# ADISSP (Adipose-secreted signaling protein), Homo sapiens [Q9GZN8] (entries 1 to 205 of 616)

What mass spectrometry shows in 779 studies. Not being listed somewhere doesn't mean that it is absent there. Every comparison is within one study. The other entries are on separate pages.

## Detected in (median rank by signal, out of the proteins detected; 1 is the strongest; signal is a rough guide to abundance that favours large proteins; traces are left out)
• iPSC-derived neural stem cells (Homo sapiens with Zika virus) | no. 270 of 1500 (1 study)
• sputum | no. 400 of 2600 (1 study)
• iPSC-derived neural stem cells (Homo sapiens with Dengue virus) | no. 310 of 1500 (1 study)
• HEK293 Flp-In cells | no. 900 of 8400 (1 study)
• iPSC-derived neural stem cells | no. 380 of 1500 (1 study)
• ES-2 cells | no. 690 of 4800 (1 study)
• EA.hy926 cells | no. 890 of 7900 (2 studies, 810 to 970)
• prostate cancer cells | no. 1100 of 9600 (1 study)
• Flp-In 293 cells | no. 1000 of 7700 (1 study)
• substantia nigra | no. 860 of 4800 (3 studies, 480 to 1800)
• PSN1 cells | no. 1200 of 8900 (1 study)
• IGROV1 cells | no. 920 of 5200 (1 study)
• MelJuSo cells | no. 1100 of 6700 (1 study)
• HD-MB03 cells | no. 860 of 4300 (2 studies, 730 to 1000)
• pelvis bone marrow | no. 980 of 5500 (1 study)
• QBI-293 cells | no. 1100 of 7000 (1 study)
• blood neutrophils | no. 830 of 3900 (8 studies, middle half 650 to 990)
• HEK293A cells | no. 890 of 4400 (1 study)
• HMEC-1 cells | no. 800 of 3300 (1 study)
• brainstem | no. 890 of 4000 (1 study)
• OCI-AML5 cells | no. 1100 of 5900 (1 study)
• reticulocytes | no. 480 of 1200 (1 study)
• Flp-In T-REx 293 cells | no. 1300 of 8300 (1 study)
• OVSAHO cells | no. 1000 of 5000 (1 study)
• SK-N-BE(2)-C cells | no. 1000 of 4700 (1 study)
• OPM-2 cells | no. 1300 of 8100 (1 study)
• iPSC-derived neurons | no. 1200 of 6800 (6 studies, 860 to 2700)
• neutrophils | no. 840 of 3100 (4 studies, 730 to 1500)
• red blood cells | no. 440 of 840 (3 studies, 420 to 550)
• gingival fibroblasts (Homo sapiens with Human alphaherpesvirus 1) | no. 1100 of 5200 (1 study)
• OCI-AML2 cells | no. 1100 of 5200 (2 studies, 890 to 1300)
• aortic smooth muscle cells | no. 1100 of 5300 (1 study)
• trophectoderm-like cells | no. 1500 of 8600 (1 study)
• intermediate monocytes | no. 1000 of 4100 (1 study)
• bone marrow reticulocytes | no. 660 of 1700 (1 study)
• iPSC-derived macrophages | no. 1200 of 5300 (3 studies, 740 to 2500)
• iPSC-derived cardiomyocyte differentiation culture | no. 1100 of 4400 (1 study)
• lymphoma cell lines | no. 1600 of 9100 (1 study)
• pancreatic cancer cells | no. 1400 of 7000 (2 studies, 560 to 2300)
• PC-3 cells | no. 1400 of 6400 (9 studies, middle half 1100 to 1600)
• blood serum | no. 620 of 1300 (1 study)
• CaOV3 cells | no. 1200 of 5000 (1 study)
• HEK293T cells (Homo sapiens with Severe acute respiratory syndrome coronavirus 2) | no. 1300 of 5200 (1 study)
• mobilized peripheral blood CD34+ cells | no. 1600 of 8300 (1 study)
• olfactory bulb | no. 1000 of 3300 (1 study)
• LNCaP cells | no. 1400 of 6300 (5 studies, 1400 to 3300)
• U937 cells | no. 1300 of 4900 (5 studies, 1100 to 2300)
• SIG-M5 cells | no. 1400 of 5800 (1 study)
• imBMEP-A cells | no. 1100 of 3500 (1 study)
• NCI-H292 cells | no. 1400 of 6000 (1 study)
• MOLM-13 cells | no. 1600 of 7600 (2 studies, 1300 to 1900)
• microglia | no. 1600 of 7200 (1 study)
• OMM2.5 cells | no. 1100 of 3400 (1 study)
• MV4-11 cells | no. 1500 of 6300 (6 studies, 850 to 1900)
• LP-1 cells | no. 1700 of 8100 (1 study)
• blood | no. 1100 of 3400 (1 study)
• OVCAR-8 cells | no. 1300 of 4100 (2 studies, 700 to 1800)
• Huh7 xenograft tumor (Homo sapiens with Mus musculus) | no. 1300 of 4400 (1 study)
• fibroblasts | no. 1300 of 4700 (2 studies, 1300 to 1400)
• dentate gyrus | no. 1400 of 4900 (1 study)
• Kasumi-1 cells | no. 1400 of 5200 (2 studies, 1200 to 1700)
• pelvis | no. 1500 of 5400 (1 study)
• 1321N1 cells | no. 2100 of 11000 (1 study)
• H1299 cells | no. 1700 of 7300 (3 studies, 1200 to 2200)
• vertebra bone marrow | no. 1500 of 5400 (1 study)
• leukemic stem/progenitor cells | no. 1800 of 7800 (1 study)
• brain | no. 1400 of 4700 (3 studies, 1100 to 2700)
• MDA-MB-415 cells | no. 1300 of 4000 (1 study)
• HEK293 cells | no. 1600 of 6200 (40 studies, middle half 1100 to 1900)
• NB1 cells | no. 1900 of 8300 (2 studies)
• endometrium | no. 1300 of 4000 (1 study)
• SK-OV-3 cells | no. 1400 of 4900 (2 studies, 880 to 2000)
• A549-ACE2 cells (Homo sapiens with Severe acute respiratory syndrome coronavirus 2) | no. 1500 of 5400 (2 studies, 1400 to 1700)
• coronary artery endothelial cells | no. 1400 of 4800 (2 studies, 1100 to 1800)
• HCC1937 cells | no. 1300 of 4100 (1 study)
• meibomian gland carcinoma cells | no. 1300 of 3800 (1 study)
• NCI-H1975 cells | no. 1500 of 5500 (2 studies, 1500 to 1600)
• A2780 cells | no. 1800 of 7300 (3 studies, 1400 to 2300)
• RCC4 cells | no. 1700 of 6300 (1 study)
• AC16 cells | no. 1700 of 6500 (2 studies)
• urinary bladder | no. 1400 of 4600 (1 study)
• HPDE cells | no. 1100 of 2500 (1 study)
• SCaBER cells | no. 1600 of 5400 (1 study)
• iPSC-derived midbrain dopaminergic neurons | no. 1800 of 6800 (2 studies, 1600 to 1900)
• cholangiocytes | no. 1900 of 7500 (1 study)
• LS180 cells | no. 2200 of 11000 (1 study)
• peripheral blood mononuclear cells | no. 1400 of 4500 (2 studies, 1100 to 1800)
• A549-ACE2 cells | no. 1600 of 5400 (2 studies, 1400 to 1700)
• HEK293T cells | no. 1600 of 5400 (41 studies, middle half 1200 to 2800)
• LX-2 cells | no. 1900 of 7300 (2 studies, 1200 to 2500)
• hematopoietic stem cells | no. 1300 of 3500 (1 study)
• Panc 10.05 cells | no. 1600 of 5500 (1 study)
• A549-ACE2 cells (Homo sapiens with Severe acute respiratory syndrome-related coronavirus) | no. 1700 of 5700 (1 study)
• MIA PaCa-2 cells | no. 1700 of 6100 (9 studies, middle half 1200 to 2300)
• glioma stem cells | no. 2100 of 8500 (2 studies, 2000 to 2200)
• UT-7 cells | no. 1700 of 5900 (1 study)
• PL-21 cells | no. 1700 of 5700 (1 study)
• Panc-1 cells | no. 1800 of 6200 (6 studies, 1200 to 2800)
• U1 cells (Homo sapiens with Human immunodeficiency virus 1) | no. 1800 of 6400 (1 study)
• Ramos cells | no. 1900 of 6600 (3 studies, 1200 to 2300)
• surgical drain fluid | no. 940 of 1700 (1 study)
• HAP1 cells | no. 2000 of 7100 (11 studies, middle half 1500 to 2800)
• GAMG cells | no. 2000 of 7000 (2 studies, 1500 to 2400)
• LNCaP AI cells | no. 1900 of 6700 (1 study)
• SK-N-BE(2) cells | no. 1900 of 6600 (2 studies, 1400 to 2400)
• parietal cortex | no. 1400 of 3700 (1 study)
• Expi293F cells | no. 1400 of 3400 (1 study)
• A549 cells | no. 1900 of 6400 (23 studies, middle half 1500 to 2800)
• SK-MEL-28 cells | no. 2500 of 11000 (1 study)
• AML blasts | no. 1800 of 5800 (2 studies, 610 to 3000)
• HPAC cells | no. 1900 of 6100 (1 study)
• medulla oblongata | no. 1300 of 2900 (1 study)
• BE(2)-C cells | no. 1800 of 5400 (2 studies, 1500 to 2000)
• cerebral cortex | no. 1900 of 6100 (2 studies, 1500 to 2300)
• liver metastasis | no. 2000 of 7000 (1 study)
• T-REx-293 cells | no. 2000 of 7100 (2 studies, 1800 to 2300)
• induced pluripotent stem cells | no. 2100 of 7800 (13 studies, middle half 1700 to 3200)
• RPMI-8226 cells | no. 1900 of 6200 (2 studies, 1100 to 2700)
• MCF-7 cells | no. 1700 of 4800 (24 studies, middle half 1300 to 2000)
• SW1463 cells | no. 2300 of 8600 (1 study)
• ovary | no. 1500 of 3600 (2 studies, 1400 to 1500)
• HUVEC-CS cells | no. 1900 of 5900 (1 study)
• SNU-423 cells | no. 2000 of 6600 (1 study)
• Jurkat cells | no. 2000 of 6500 (13 studies, middle half 1800 to 2300)
• T24 cells | no. 1600 of 4400 (4 studies, 1400 to 3700)
• MCF10A cells | no. 2100 of 7300 (4 studies, 1800 to 3200)
• ovarian tumor | no. 2100 of 7300 (3 studies, 1100 to 3000)
• HepG2 cells | no. 2100 of 7000 (16 studies, middle half 1700 to 2600)
• RD cells (Homo sapiens with Enterovirus A71) | no. 1300 of 2600 (1 study)
• platelets | no. 1500 of 3500 (3 studies, 740 to 2100)
• monocyte-derived mature dendritic cells | no. 1600 of 3900 (1 study)
• NCI-H660 cells | no. 2500 of 9500 (1 study)
• neural stem cells | no. 2300 of 8400 (2 studies, 2100 to 2600)
• SaOS-2 cells | no. 1900 of 5400 (2 studies, 930 to 2800)
• KURAMOCHI cells | no. 1800 of 5100 (1 study)
• vertebra | no. 1900 of 5700 (1 study)
• monocyte-derived mature dendritic cells (Homo sapiens with Human alphaherpesvirus 1) | no. 1600 of 3900 (1 study)
• IMR-32 cells | no. 1400 of 3200 (1 study)
• A431/CCKBR cells | no. 1500 of 3500 (1 study)
• A431 cells | no. 2300 of 7900 (3 studies, 2000 to 4300)
• A549 cells (Homo sapiens with Influenza A virus) | no. 1900 of 5600 (3 studies, 1300 to 1900)
• dermal fibroblasts | no. 1900 of 5700 (7 studies, 1300 to 3200)
• seminal vesicle | no. 1100 of 1800 (1 study)
• RKO cells | no. 1900 of 5600 (8 studies, middle half 1500 to 2400)
• epithelial cells | no. 1400 of 2900 (1 study)
• cardiac fibroblasts | no. 1600 of 3900 (1 study)
• iPSC-derived endothelial cells | no. 2100 of 6700 (1 study)
• iPSC-derived astrocytes (Homo sapiens with JC polyomavirus) | no. 2300 of 7600 (1 study)
• SW48 cells | no. 1500 of 3400 (1 study)
• SK-MEL-147 cells | no. 2300 of 8000 (1 study)
• iPSC-derived microglia | no. 2100 of 6700 (2 studies, 1100 to 3200)
• MEG-01 cells | no. 2200 of 7300 (2 studies, 1600 to 2900)
• mature monocyte-derived dendritic cells (Homo sapiens with human herpesvirus 2) | no. 1600 of 3800 (1 study)
• HaCaT cells | no. 2100 of 6200 (4 studies, 900 to 2500)
• monocyte-derived macrophages | no. 2000 of 5700 (5 studies, 1800 to 2600)
• cultured adipocytes | no. 2100 of 6000 (1 study)
• CCRF-CEM cells | no. 1600 of 3600 (1 study)
• granulosa cells | no. 2000 of 5700 (1 study)
• bladder cancer cell lines | no. 1900 of 4900 (1 study)
• colorectal tumor | no. 2400 of 8000 (2 studies, 1900 to 2900)
• pluripotent stem cells | no. 2000 of 5600 (1 study)
• PANC-1 and stellate cell co-culture | no. 1300 of 2200 (1 study)
• OCI cells | no. 1400 of 2600 (1 study)
• mammary epithelial and breast cancer cell lines | no. 1800 of 4300 (1 study)
• BT-20 cells | no. 1700 of 4000 (1 study)
• mature monocyte-derived dendritic cells (Homo sapiens with human herpesvirus 1) | no. 1700 of 3800 (1 study)
• gingival crevicular fluid (Homo sapiens with microbial community) | no. 1400 of 2500 (1 study)
• KG-1 cells | no. 2100 of 6000 (1 study)
• VL-17A cells | no. 2200 of 6100 (1 study)
• U251 cells | no. 2300 of 6600 (2 studies, 2100 to 2500)
• visceral adipose tissue | no. 1400 of 2500 (1 study)
• hTERT RPE-1 cells | no. 2400 of 7100 (3 studies, 1600 to 5000)
• lung adenocarcinoma cells | no. 2400 of 7100 (2 studies, 2000 to 2700)
• monocyte-derived mature dendritic cells (Homo sapiens with Human alphaherpesvirus 2) | no. 1700 of 3900 (1 study)
• bronchoalveolar lavage fluid | no. 1600 of 3200 (2 studies, 880 to 2300)
• OCI-AML3 cells | no. 1800 of 4300 (3 studies, 1400 to 2300)
• glioblastoma cells | no. 2400 of 7200 (3 studies, 2400 to 4700)
• Huh7 cells (Homo sapiens with SARS coronavirus) | no. 2300 of 6500 (1 study)
• SNU-387 cells | no. 2200 of 6300 (2 studies, 1500 to 2900)
• mature monocyte-derived dendritic cells | no. 1700 of 3800 (1 study)
• anus | no. 1400 of 2600 (1 study)
• SW620 cells | no. 2300 of 6700 (4 studies, 1600 to 4400)
• NB4 cells | no. 2000 of 4900 (2 studies, 1800 to 2200)
• JeKo-1 cells | no. 2100 of 5500 (1 study)
• temporal lobe | no. 1800 of 3800 (1 study)
• EOL-1 cells | no. 2200 of 5900 (1 study)
• colon cancer cells | no. 2200 of 6100 (1 study)
• A549 cells (Homo sapiens with Influenza B virus) | no. 2100 of 5300 (1 study)
• SW1990 cells | no. 2400 of 7000 (1 study)
• brain microvascular endothelial cells | no. 2200 of 5900 (2 studies)
• NT2-D1 cells | no. 2000 of 4800 (1 study)
• WPMY-1 cells | no. 1600 of 3100 (1 study)
• melanoma cells | no. 2300 of 6100 (2 studies, 1200 to 3400)
• LS1034 cells | no. 2600 of 7900 (1 study)
• SK-HEP-1 cells | no. 1800 of 3600 (1 study)
• monocytes | no. 1600 of 2800 (3 studies, 610 to 1700)
• P12-ICHIKAWA cells | no. 1700 of 3300 (1 study)
• OV81.2 cells | no. 2500 of 7200 (1 study)
• MDA-MB-231 cells | no. 2300 of 5700 (19 studies, middle half 1900 to 2700)
• MM.1S cells | no. 2200 of 5400 (7 studies, 760 to 3300)
• ECRF24 cells | no. 1700 of 3300 (1 study)
• EGI-1 cells | no. 2300 of 5800 (1 study)
• low-grade serous ovarian cancer cells | no. 1800 of 3400 (1 study)
• CD34+ hematopoietic stem/progenitor cells | no. 2500 of 7000 (1 study)
• monocyte-derived dendritic cells | no. 1400 of 2100 (1 study)